Clostridioides difficile etfB1 (Electron transfer flavoprotein small subunit)

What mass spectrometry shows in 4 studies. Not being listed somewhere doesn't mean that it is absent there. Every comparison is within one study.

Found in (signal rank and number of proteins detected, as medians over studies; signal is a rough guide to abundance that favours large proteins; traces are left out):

cultured cells (Clostridioides difficile with Agathobacter rectalis)  #1 of 1700 (1 study)
cultured cells  #19 of 1600 (3 studies, 5 to 20)

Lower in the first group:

spores of Clostridioides difficile 630 vs vegetative cells of Clostridioides difficile 630 grown in culture; spores vs vegetative cells: 9.2x (n=3)